# APZ42_031694 (Ubiquitin carboxyl-terminal hydrolase) in Daphnia magna

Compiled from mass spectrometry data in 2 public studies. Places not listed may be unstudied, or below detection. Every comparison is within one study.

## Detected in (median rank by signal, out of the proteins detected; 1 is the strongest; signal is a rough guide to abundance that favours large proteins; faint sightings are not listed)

* gut	no. 1300 of 5000 (1 study)
* whole organism	no. 960 of 2300 (1 study)
* whole body	no. 1300 of 4400 (1 study)